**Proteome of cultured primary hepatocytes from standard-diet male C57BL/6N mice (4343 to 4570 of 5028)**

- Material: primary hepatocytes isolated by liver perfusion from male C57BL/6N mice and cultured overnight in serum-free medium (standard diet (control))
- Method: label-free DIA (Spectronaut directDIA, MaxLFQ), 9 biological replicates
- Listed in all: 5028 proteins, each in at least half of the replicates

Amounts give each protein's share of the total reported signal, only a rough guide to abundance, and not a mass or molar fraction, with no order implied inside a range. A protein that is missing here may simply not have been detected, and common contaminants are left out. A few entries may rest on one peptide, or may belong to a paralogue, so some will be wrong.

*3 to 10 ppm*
- Abcg8 [Q9DBM0]
- Acap2 [Q6ZQK5]
- Acot11 [Q8VHQ9]
- Add3 [Q9QYB5]
- Anapc4 [Q91W96]
- Ap4b1 [Q9WV76]
- Apoa2 [P09813]
- Apof [Q91V80]
- Aqp1 [Q02013]
- Arhgef18 [Q6P9R4]
- Armh3 [Q6PD19]
- Atg101 [Q9D8Z6]
- Atp7b [Q64446]
- B3galt6 [Q91Z92]
- Bnip2/Atcay [O54940]
- Brat1 [Q8C3R1]
- Cbfb [Q08024]
- Ccn2 [P29268]
- Ccnk [O88874]
- Cdc23 [Q8BGZ4]
- Cep170b [Q80U49]
- Cetn2 [Q9R1K9]
- Cpne2 [P59108]
- Crls1 [Q80ZM8]
- Crybg1 [A0A0G2JG52]
- Cwc15 [Q9JHS9]
- Cyp17a1 [P27786]
- D2hgdh [Q8CIM3]
- Dock1 [Q8BUR4]
- Dynlt1 [P51807]
- Elovl2 [Q9JLJ4]
- Elovl3 [O35949]
- Engase [Q8BX80]
- Enpp3 [Q6DYE8]
- Erg28 [Q9ERY9]
- Exosc7 [Q9D0M0]
- Fcgr2b [A0A0B4J1G1]
- Fgd6 [Q69ZL1]
- Gbp3 [Q61107]
- Gnpat [P98192]
- Golga4 [Q91VW5]
- Gtpbp6 [Q3U6U5]
- H1-1 [P43275]
- Haus8 [Q99L00]
- Heatr5a [Q5PRF0]
- Heatr5b [Q8C547]
- Hk1 [P17710]
- Ifi27l2b [Q8VC49]
- Impact [O55091]
- Inppl1 [Q6P549]
- Ints10 [Q8K2A7]
- Ints3 [Q7TPD0]
- Ints5 [Q8CHT3]
- Irgm2 [A0A140LIF8]
- Itpkc [Q7TS72]
- Itsn2 [Q9Z0R6]
- Junb [P09450]
- Kctd12 [Q6WVG3]
- Kdelr2 [Q9CQM2]
- Larp7 [Q05CL8]
- Lemd2 [Q6DVA0]
- Lrrc58 [Q3UGP9]
- Man1b1 [A2AJ15]
- Mcm2 [P97310]
- Mcm5 [P49718]
- Met [P16056]
- Mlst8 [Q9DCJ1]
- Mlx [O08609]
- Msrb2 [Q78J03]
- Mup1 [P11588]
- Nle1 [Q8VEJ4]
- Nmd3 [Q99L48]
- Nolc1 [E9Q5C9]
- Oxct1 [Q9D0K2]
- Pank2 [Q7M753]
- Paox [Q8C0L6]
- Pars2 [Q8CFI5]
- Pds5a [Q6A026]
- Plp2 [Q9R1Q7]
- Polr2c [P97760]
- Ppp1r11 [Q8K1L5]
- Pros1 [Q08761]
- Pttg1ip [Q8R143]
- Uncharacterized protein C11orf98 homolog (Q9D937)
- Rab3gap1 [Q80UJ7]
- Rabgef1 [Q9JM13]
- Rnf115 [Q9D0C1]
- Rnf20 [Q5DTM8]
- Rock1 [P70335]
- Rpap3 [Q9D706]
- Rtf2 [Q99K95]
- Rufy2 [Q8R4C2]
- Sdhaf1 [Q3U276]
- Sdhaf4 [Q8BTE0]
- Sfr1 [Q8BP27]
- Sh2b1 [Q91ZM2]
- Slc10a2 [P70172]
- Slc1a4 [O35874]
- Slc25a40 [Q8BGP6]
- Slc4a7 [A0A286YCS4]
- Slc6a6 [O35316]
- Slco2b1 [Q8BXB6]
- Slmap [Q3URD3]
- Smc3 [Q9CW03]
- Snx18 [Q8C788]
- Snx30 [Q8CE50]
- Strn4 [P58404]
- Tdrp [Q8C5P7]
- Them6 [Q80ZW2]
- Tifa [Q793I8]
- Tmem176a [Q9DCS1]
- Tmem87a [Q8BXN9]
- Tmprss6 [Q9DBI0]
- Tnfrsf10b [Q9QZM4]
- Tox/Tox3/Tox4 [Q66JW3]
- Trim26 [Q99PN3]
- Trim32 [Q8CH72]
- Ttc27 [Q8CD92]
- Ube2e2 [Q91W82]
- Vps39 [Q8R5L3]
- Vps41 [Q5KU39]
- Vps50 [Q8CI71]
- Wars2 [Q9CYK1]
- Wdr44 [Q6NVE8]
- Wdr81 [Q5ND34]
- Xrcc1 [Q60596]
- Zfyve19 [Q9DAZ9]

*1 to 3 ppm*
- 2410002F23Rik [A0A087WSJ7]
- A430005L14Rik [Q80WR5]
- Akap8 [Q9DBR0]
- App [P12023]
- Arhgap5 [P97393]
- Arhgef5 [E9Q7D5]
- Bloc1s6 [Q9R0C0]
- Bmp8b [P55105]
- Brix1 [Q9DCA5]
- Cd151 [O35566]
- Cep170 [Q6A065]
- Cnot7 [Q60809]
- Cpd [O89001]
- Csrp2 [P97314]
- Dap [Q91XC8]
- Ddx20 [Q9JJY4]
- Dgkq [Q6P5E8]
- Dhx16 [G3X8X0]
- Dnph1 [Q80VJ3]
- Dock5 [B2RY04]
- Eepd1 [Q3TGW2]
- Egln1 [Q91YE3]
- Elmo1 [Q8BPU7]
- Elp4 [Q9ER73]
- Etv6 [P97360]
- Exosc3 [Q7TQK4]
- Fbxo4 [Q8CHQ0]
- Fem1b [Q9Z2G0]
- Gcsh [Q91WK5]
- Gemin4 [Q6P6L6]
- Gltp [Q9JL62]
- Gnl3 [Q8CI11]
- Gpkow [Q56A08]
- Gtf2h4 [O70422]
- Gtpbp10 [Q8K013]
- Heatr6 [Q6P1G0]
- Hmgn2 [P09602]
- Htt [P42859]
- Ifit3 [Q64345]
- Ints6 [Q6PCM2]
- Ipo11 [Q8K2V6]
- Iqcb1 [Q8BP00]
- Itpr2 [Q9Z329]
- Jtb [O88824]
- Kcmf1 [Q80UY2]
- Lmbrd2 [Q8C561]
- Lyve1 [Q8BHC0]
- Maged2 [Q9ER67]
- Map4k5 [Q8BPM2]
- Mbd3 [Q9Z2D8]
- Mcm4 [P49717]
- Mcur1 [Q9CXD6]
- Med4 [Q9CQA5]
- Mepce [Q8K3A9]
- Morf4l1 [P60762]
- Mto1 [Q923Z3]
- Mtr [A6H5Y3]
- Naa20 [P61600]
- Nfxl1 [E9PZN0]
- Pank4 [Q80YV4]
- Parvb [Q9ES46]
- Pcid2 [Q8BFV2]
- Pde2a [Q922S4]
- Plcb3 [P51432]
- Ppil3 [Q9D6L8]
- Ppp1r12c [Q3UMT1]
- Prpf6 [Q91YR7]
- Psmd10 [Q9Z2X2]
- Ptk2b [Q9QVP9]
- Rab11fip2/Rab11fip1 [G3XA57]
- Rab43 [Q8CG50]
- Rmnd5a [Q80YQ8]
- Rpe [Q8VEE0]
- Rpf2 [Q9JJ80]
- Sart1 [Q9Z315]
- Scamp2 [Q9ERN0]
- Sdr42e1 [Q9D665]
- Sf3b5 [Q923D4]
- Sigirr [Q9JLZ8]
- Sik3 [Q6P4S6]
- Slc16a7 [O70451]
- Smim12 [Q78RX3]
- Smyd2 [Q8R5A0]
- Srd5a3 [Q9WUP4]
- Stag2 [O35638]
- Stard13 [Q923Q2]
- Stk16 [O88697]
- Sult1c2 [Q9D939]
- Taf15 [Q8BQ46]
- Tfe3 [Q64092]
- Tmed3 [Q78IS1]
- Tmem143 [Q8VD26]
- Tmppe [D3Z286]
- Tpm2 [A2AIM4]
- Trim33 [Q99PP7]
- Tsc22d2 [E9Q7M2]
- Ttpal [Q9D3D0]
- Ube2d3 [P61079]
- Upf3b [Q3ULL6]
- Utp4 [Q8R2N2]
- Vrk1 [Q80X41]